alg-1 – Protein argonaute in Caenorhabditis elegans

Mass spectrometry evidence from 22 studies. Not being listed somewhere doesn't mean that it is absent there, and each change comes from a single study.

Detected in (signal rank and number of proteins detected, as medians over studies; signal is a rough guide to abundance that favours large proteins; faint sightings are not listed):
- dauer larva: #990 of 3100 (1 study)
- whole animal: #1300 of 5000 (3 studies, 1200 to 1700)
- adult worm: #910 of 2100 (1 study)
- larva: #1200 of 3300 (1 study)
- young adult: #1500 of 5200 (2 studies, 1000 to 2000)
- intestine: #1200 of 2100 (1 study)
- whole body: #1800 of 5100 (5 studies, 720 to 2300)
- L4 larva: #1100 of 1700 (1 study)
- whole organism: #2000 of 4100 (6 studies, 1200 to 2600)

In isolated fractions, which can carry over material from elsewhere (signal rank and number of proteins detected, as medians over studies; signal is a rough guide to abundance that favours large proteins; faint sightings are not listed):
- whole-animal lysate, soluble fraction: #620 of 4000 (1 study)
- whole-animal lysate, insoluble fraction: #570 of 2700 (1 study)

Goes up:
- day 6 vs day 0, wild type, in insoluble protein aggregates from Caenorhabditis elegans: 1.8x (n=3)

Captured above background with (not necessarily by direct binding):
- UV-crosslinked vs non-crosslinked oligo(dT) capture, wild type, in oligo(dT) pull-downs from young adult wild-type Caenorhabditis elegans worms: 71x (n=2)
- UV-crosslinked vs non-crosslinked oligo(dT) capture, vhl-1(ok161) mutant, in oligo(dT) pull-downs from young adult vhl-1(ok161) mutant Caenorhabditis elegans worms: 17x (n=2)

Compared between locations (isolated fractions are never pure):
- gonad vs intestine, tissue pooled from five worms, in Caenorhabditis elegans: 43x lower (n=4)